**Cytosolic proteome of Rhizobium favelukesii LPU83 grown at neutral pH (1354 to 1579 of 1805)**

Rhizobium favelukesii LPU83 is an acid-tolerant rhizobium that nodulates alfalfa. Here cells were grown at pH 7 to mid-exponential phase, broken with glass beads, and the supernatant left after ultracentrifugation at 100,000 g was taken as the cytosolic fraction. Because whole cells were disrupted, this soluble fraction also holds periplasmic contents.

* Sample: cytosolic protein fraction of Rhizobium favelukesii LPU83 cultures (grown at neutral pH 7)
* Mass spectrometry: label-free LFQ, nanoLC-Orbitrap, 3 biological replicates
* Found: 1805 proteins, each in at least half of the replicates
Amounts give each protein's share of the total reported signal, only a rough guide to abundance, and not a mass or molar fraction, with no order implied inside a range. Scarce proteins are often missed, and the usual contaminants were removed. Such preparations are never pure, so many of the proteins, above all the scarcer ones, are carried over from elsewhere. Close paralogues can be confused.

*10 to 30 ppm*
* aglR – LacI family transcriptional regulator [W6R5H0]
* alh-9 – Putative aldehyde dehydrogenase family 7 member A1 homolog [W6RJS3]
* amaB1 – Putative N-carbamoyl-L-amino acid amidohydrolase protein [W6R6U2]
* amaB3 – N-carbamoyl-L-amino-acid hydrolase [W6RD76]
* arsC – Arsenate reductase [W6R6F0]
* arsR – Arsenical resistance operon repressor [W6RXY8]
* bla – Beta-lactamase [W6R6G1]
* braF – Phosphate import ATP-binding protein pstB [W6RIZ4]
* braG – Phosphate import ATP-binding protein pstB [W6RC45]
* caiB – L-carnitine dehydratase/bile acid-inducible protein F [W6RDM5]
* catJ – 3-oxoadipate CoA-transferase subunit B [W6S5G9]
* celR1 – Phosphate regulon transcriptional regulatory protein phoB [W6RAG5]
* chrB – Protein chrB [W6RFF4]
* cmk – Cytidylate kinase [W6RAU5]
* cmoA – Carboxy-S-adenosyl-L-methionine synthase [W6REI2]
* coaA – Pantothenate kinase [W6RNC4]
* cobI – Precorrin-2 C(20)-methyltransferase [W6S5M9]
* cobJ – Precorrin-3B C(17)-methyltransferase [W6RMV1]
* cobN – Cobalamin biosynthesis protein [W6R925]
* cobQ – Cobyric acid synthase [W6R921]
* codA3 – Cytosine deaminase [W6RPJ2]
* comL – Outer membrane protein assembly factor BamD [W6RDI6]
* cpaB – Pilus assembly protein [W6R3I2]
* cpaF – Putative pilus assembly secretion ATP-binding protein [W6RAZ5]
* cpo5 – Non-heme chloroperoxidase [W6RQX2]
* cspA5 – Cold shock protein [W6RJ74]
* dapA9 – Dihydrodipicolinate synthase [W6RFM2]
* dnaQ – DNA polymerase III subunit epsilon [W6RN93]
* dnaX – DNA polymerase III subunits gamma and tau [W6R375]
* dppD1 – Phosphate import ATP-binding protein pstB 2 [W6R6I4]
* dppF1 – Phosphate import ATP-binding protein pstB [W6R849]
* era – GTPase Era [W6R6X8]
* exoW – Putative glucosyltransferase protein [W6RGK4]
* exsB – 7-cyano-7-deazaguanine synthase [W6RD30]
* exsH – Endo-1,3-1,4-beta-glycanase ExsH [W6RPX3]
* fdx – Electron transfer protein 1, mitochondrial [W6RUF8]
* fghA – S-formylglutathione hydrolase [W6RCJ6]
* flgD – Basal-body rod modification protein flgD [W6RQ74]
* fliG – Flagellar motor switch protein fliG [W6R7Y0]
* folA5 – Dihydrofolate reductase [W6RHS6]
* folE – GTP cyclohydrolase 1 [W6RH48]
* ftsY – Signal recognition particle receptor FtsY [W6RZB5]
* fur – Ferric uptake regulation protein [W6R6Y0]
* genX – Lysyl-tRNA synthetase [W6REG8]
* glnA3 – Glutamine synthetase [W6R6T7]
* gno – Gluconate 5-dehydrogenase [W6RWA6]
* guaD – Guanine deaminase [W6RIL7]
* hemA – 5-aminolevulinate synthase [W6RKV1]
* hisE – Phosphoribosyl-ATP pyrophosphatase [W6R309]
* hisG – ATP phosphoribosyltransferase [W6RQE5]
* hrpN – Flagellin [W6RCW2]
* kpsF – KpsF/GutQ family protein [W6RFT4]
* lacI – LacI family transcriptional regulator [W6RIB3]
* ligD – DNA ligase (ATP) [W6RDU4]
* ligT – RNA 2,3-cyclic phosphodiesterase [W6RZ97]
* lpsD3 – Putative lipopolysaccharide core biosynthesis glycosyl transferase protein [W6RIB8]
* LPU83_0032 – Phosphocarrier protein HPr [W6RAN8]
* LPU83_0105 – Putative conserved protein [W6RNG5]
* LPU83_0172 – Putative oxidoreductase protein [W6R3D3]
* LPU83_0179 – Putative D-2-hydroxyacid dehydrogenase protein [W6R4H3]
* LPU83_0249 – Uncharacterized protein [W6R3Q3]
* LPU83_0281 – Uncharacterized protein [W6R4V2]
* LPU83_0382 – NADH dehydrogenase/NADH dehydrogenase(Ubiquinone) protein [W6R6P5]
* LPU83_0488 – Putative serine protease protein [W6RPB8]
* LPU83_0494 – ABC transporter ATP-binding component [W6R4C9]
* LPU83_0512 – Putative hydrolase protein [W6R724]
* LPU83_0565 – Alcohol dehydrogenase GroES domain protein [W6R4J0]
* LPU83_0570 – D-threo-aldose 1-dehydrogenase [W6R4J4]
* LPU83_0800 – Flagellar protein [W6RCU5]
* LPU83_0945 – Phosphatase and actin regulator 4 [W6RQF2]
* LPU83_1047 – Putative N-acetyltransferase CML1 [W6RDG3]
* LPU83_1148 – Cellulose synthesis regulatory protein [W6R6A0]
* LPU83_1266 – Uncharacterized protein [W6R998]
* LPU83_1375 – CENP-V/GFA domain-containing protein [W6REF8]
* LPU83_1376 – CENP-V/GFA domain-containing protein [W6R816]
* LPU83_1625 – Enoyl-CoA hydratase [W6RF29]
* LPU83_1657 – Putative conserved protein [W6R7Q6]
* LPU83_1676 – Putative conserved protein [W6RST0]
* LPU83_1771 – Putative conserved protein [W6RT33]
* LPU83_1817 – Putative conserved protein [W6RT73]
* LPU83_1832 – Putative acetyltransferase protein [W6RT87]
* LPU83_1885 – Putative conserved protein [W6R8H4]
* LPU83_2080 – Uncharacterized protein [W6R8Y0]
* LPU83_2136 – Putative glyoxalase/bleomycin resistance protein/dioxygenase superfamily protein [W6RGF4]
* LPU83_2158 – Acetyltransferase protein [W6RBY3]
* LPU83_2174 – Acyl-CoA hydrolase protein [W6RU49]
* LPU83_2209 – Iron ABC transporter nucleotide binding/ATPase protein [W6RU84]
* LPU83_2271 – Amino acid regulated cytosolic protein [W6RGU5]
* LPU83_2282 – GCN5-related N-acetyltransferase [W6RAU6]
* LPU83_2324 – TfoX N-terminal domain-containing protein [W6RUL6]
* LPU83_2381 – HTH-type transcriptional regulator hmrR Copper efflux regulator [W6R9Y0]
* LPU83_2402 – Uncharacterized protein [W6RH51]
* LPU83_2411 – Phospholipase [W6RA03]
* LPU83_2439 – Putative HTH-type transcriptional regulator yieP [W6RB77]
* LPU83_2451 – Fatty acid metabolism regulator protein [W6RUX2]
* LPU83_2635 – NUDIX hydrolase [W6RAK1]
* LPU83_2747 – N-acetylmuramoyl-L-alanine amidase [W6RC25]
* LPU83_2758 – Ubiquinone/menaquinone biosynthesis methyltransferase ubiE [W6RDM0]
* LPU83_2886 – YdhG-like domain-containing protein [W6RB91]
* LPU83_2934 – MaoC-like domain-containing protein [W6RE55]
* LPU83_2948 – Uncharacterized protein [W6RCL5]
* LPU83_3003 – HTH-type transcriptional regulator sarZ Staphylococcal accessory regulator Z [W6RCR9]
* LPU83_3040 – Calcineurin-like phosphoesterase domain-containing protein [W6RWN9]
* LPU83_3152 – RNA polymerase sigma factor [W6RBZ8]
* LPU83_3181 – Transmembrane protein [W6RX38]
* LPU83_3223 – GCN5-related N-acetyltransferase [W6RJ14]
* LPU83_3236 – Alpha/beta hydrolase fold-3 domain-containing protein [W6RXA9]
* LPU83_3272 – HTH-type transcriptional regulator iscR [W6RCD2]
* LPU83_3304 – Epoxide hydrolase domain protein [W6RDP9]
* LPU83_3319 – Pyrrolo-quinoline quinone repeat domain-containing protein [W6RDQ7]
* LPU83_3376 – Inosine/uridine-preferring nucleoside hydrolase domain-containing protein [W6RXP6]
* LPU83_3518 – N-formylglutamate amidohydrolase [W6RD04]
* LPU83_3519 – SMc04008-like domain-containing protein [W6RJV8]
* LPU83_3589 – Transglutaminase-like domain-containing protein [W6RD69]
* LPU83_3629 – HTH-type transcriptional regulator mhqR [W6RDB3]
* LPU83_3672 – Putative HTH-type transcriptional regulator yvkB [W6RG54]
* LPU83_3690 – Putative spermidine/putrescine ABC transporter, substrate-binding [W6RKB5]
* LPU83_3710 – Putative hydrolase phosphatase protein [W6RKC9]
* LPU83_3783 – SAM-dependent methyltransferase protein [W6RYV3]
* LPU83_3791 – BioF2-like acetyltransferase domain-containing protein [W6RF28]
* LPU83_3967 – Putative ABC transporter, ATP-binding protein [W6RL05]
* LPU83_4000 – Putative cAMP-dependent kinase protein [W6RZD3]
* LPU83_4008 – UPF0434 protein LPU83_4008 [W6RFK6]
* LPU83_4070 – Putative thiamine pyrophosphokinase [W6RH59]
* LPU83_4079 – Putative conserved protein [W6RFS7]
* LPU83_4113 – Putative conserved protein [W6RLC8]
* LPU83_4149 – 3-methylcrotonyl-CoA carboxylase alpha subunit [W6RLF7]
* LPU83_4184 – Pyridoxal kinase [W6RLJ2]
* LPU83_4191 – Putative conserved protein [W6RHG6]
* LPU83_pLPU83b_0217 – Carbonate dehydratase [W6S165]
* LPU83_pLPU83b_0269 – Uncharacterized protein [W6RHH1]
* LPU83_pLPU83b_0323 – Replication protein B [W6RJ25]
* LPU83_pLPU83b_0419 – Monooxygenase [W6RHW5]
* LPU83_pLPU83b_0434 – HTH cro/C1-type domain-containing protein [W6RHZ5]
* LPU83_pLPU83b_0471 – DUF1778 domain-containing protein [W6RI10]
* LPU83_pLPU83c_0005 – HTH OST-type domain-containing protein [W6RHA7]
* LPU83_pLPU83c_0010 – Antitoxin [W6RHB7]
* LPU83_pLPU83c_0026 – TetR family transcriptional regulator [W6RP01]
* LPU83_pLPU83c_0047 – LacI family transcriptional regulator [W6RID1]
* LPU83_pLPU83c_0105 – Putative 4-hydroxy-4-methyl-2-oxoglutarate aldolase [W6RHK4]
* LPU83_pLPU83c_0127 – Protein tyrosine phosphatase [W6RIK0]
* LPU83_pLPU83c_0142 – FAD-dependent oxidoreductase [W6RIM0]
* LPU83_pLPU83c_0250 – Short-chain dehydrogenase/reductase SDR [W6RHX7]
* LPU83_pLPU83c_0350 – Filamentation induced by cAMP protein Fic [W6RI52]
* LPU83_pLPU83c_0376 – DUF3300 domain-containing protein [W6RQ14]
* LPU83_pLPU83d_0049 – ABC-type branched-chain amino acid transport system, periplasmic component [W6RMJ2]
* LPU83_pLPU83d_0095 – Esterase/lipase [W6S5G0]
* LPU83_pLPU83d_0122 – Glycosyltransferase [W6RRS1]
* LPU83_pLPU83d_0135 – Putative glycosyl transferase [W6S5J0]
* LPU83_pLPU83d_0137 – Cyclic nucleotide-binding protein [W6RRT3]
* LPU83_pLPU83d_0154 – Transcriptional regulator [W6RMS8]
* LPU83_pLPU83d_0546 – Uncharacterized protein [W6RLE4]
* LPU83_pLPU83d_0547 – CSD domain-containing protein [W6RT29]
* LPU83_pLPU83d_0584 – NAD-dependent epimerase/dehydratase domain-containing protein [W6RP79]
* LPU83_pLPU83d_0593 – Hydrolase [W6RMI2]
* LPU83_pLPU83d_0725 – Putative oligopeptide ABC transporter substrate-binding protein [W6RPJ9]
* LPU83_pLPU83d_0761 – Transcriptional regulator/sugar kinase [W6S7F1]
* LPU83_pLPU83d_0814 – YCII-related domain-containing protein [W6RN43]
* LPU83_pLPU83d_0842 – Putative oxidoreductase SSP1627 [W6RM60]
* LPU83_pLPU83d_1376 – UPF0229 protein LPU83_pLPU83d_1376 [W6S9E4]
* LPU83_pLPU83d_1393 – Diguanylate cyclase (GGDEF) domain-containing protein [W6RVU6]
* LPU83_pLPU83d_1425 – Glycerophosphoryl diester phosphodiesterase [W6RRL8]
* LPU83_pLPU83d_1453 – Activator of Hsp90 ATPase homologue 1/2-like C-terminal domain-containing protein [W6RW17]
* LPU83_pLPU83d_1462 – YbaK/aminoacyl-tRNA synthetase-associated domain-containing protein [W6RP14]
* LPU83_pLPU83d_1513 – Dihydroorotase [W6RW83]
* LPU83_pLPU83d_1525 – Nitrogen assimilation regulatory protein [W6RRX2]
* LPU83_pLPU83d_1544 – Pentulose/hexulose kinase [W6RQB9]
* LPU83_pLPU83d_1716 – Cupin 2 conserved barrel domain protein [W6SAB6]
* LPU83_pLPU83d_1773 – Transcription regulator with HTH domain [W6RX05]
* LPU83_pLPU83d_1784 – Transcriptional regulator [W6RR19]
* LPU83_pLPU83d_1809 – ABC-type xylose transport system, periplasmic component [W6RR50]
* LPU83_pLPU83d_1833 – Uncharacterized protein [W6RX66]
* LPU83_pLPU83d_1889 – Putative dehydrogenase [W6RRC3]
* mazG – Nucleoside triphosphate pyrophosphohydrolase [W6RV71]
* melA1 – Alpha-galactosidase [W6RX78]
* minC – Probable septum site-determining protein MinC [W6RRJ4]
* moaD – Molybdopterin synthase sulfur carrier subunit [W6REK1]
* moaE – Molybdopterin-converting factor subunit 2 Molybdopterin synthase subunit 2 [W6R751]
* mobA – Molybdenum cofactor guanylyltransferase [W6RC61]
* moeB – Molybdopterin biosynthesis protein [W6RAR4]
* mraW – Ribosomal RNA small subunit methyltransferase H [W6RC20]
* murG – UDP-N-acetylglucosamine--N-acetylmuramyl-(pentapeptide) pyrophosphoryl-undecaprenol N-acetylglucosamine transferase [W6RVU0]
* murI – Glutamate racemase [W6RCD1]
* mutT – NTP pyrophosphohydrolase protein [W6RKP2]
* nadB – L-aspartate oxidase [W6RQ46]
* nah – Monooxygenase FAD-binding [W6RAG6]
* nodD2 – Nodulation protein D 2 [W6RG68]
* nrd3 – Nitrilotriacetate monooxygenase component A [W6RHD5]
* nudF3 – NUDIX hydrolase [W6R870]
* nuoF – NADH dehydrogenase I subunit F [W6R8S4]
* panB – 3-methyl-2-oxobutanoate hydroxymethyltransferase [W6RP24]
* parA5 – Chromosome partitioning protein A [W6RHH4]
* phaC – Polyhydroxyalkanoate synthase [W6R8L4]
* pitX – Putative pit accessory protein [W6RIT2]
* plsX – Phosphate acyltransferase [W6RRZ6]
* pntA – NAD(P) transhydrogenase subunit alpha [W6RK43]
* poxB – Pyruvate dehydrogenase [W6RNA1]
* pstB – Phosphate import ATP-binding protein PstB [W6R5U1]
* pth – Peptidyl-tRNA hydrolase [W6RCJ7]
* purN – Phosphoribosylglycinamide formyltransferase [W6R764]
* rbsB3 – Ribose transport system substrate-binding protein [W6RKB9]
* recD – Exodeoxyribonuclease V [W6RBT2]
* relA – GTP pyrophosphokinase [W6RRI9]
* rimM – Ribosome maturation factor RimM [W6RFI7]
* rlmE – Ribosomal RNA large subunit methyltransferase E [W6R861]
* rmrA1 – Multidrug resistance protein K [W6REM8]
* rpmJ – 50S ribosomal protein L36 [W6RXZ1]
* sdaA3 – L-serine dehydratase [W6RCL4]
* secY – Protein translocase subunit SecY [W6RSJ1]
* slyA – Transcriptional regulator slyA [W6R723]
* sodC – Superoxide dismutase [W6RED8]
* sohB – Peptidase S49 [W6RQI8]
* soxB – Sarcosine oxidase, subunit beta [W6RY78]
* ssuA3 – Putative aliphatic sulfonates-binding protein [W6RI38]
* tesA – Acyl-CoA thioesterase protein [W6RE92]
* thiC – Phosphomethylpyrimidine synthase [W6REF2]
* thyA – Thymidylate synthase [W6RBV4]
* trmB – tRNA (guanine-N(7)-)-methyltransferase [W6RP92]
* uppS – Isoprenyl transferase [W6RVB1]
* ureA – Urease subunit gamma [W6RC39]
* ureB – Urease subunit beta [W6REV8]
* xseA – Exodeoxyribonuclease 7 large subunit [W6R4Z1]
* xynA – Beta-xylosidase [W6RGG4]
* yaeT – Outer membrane protein assembly factor BamA [W6RHI5]
* ycgB – Uncharacterized protein [W6RRG7]
* yegL – Uncharacterized protein [W6S0L9]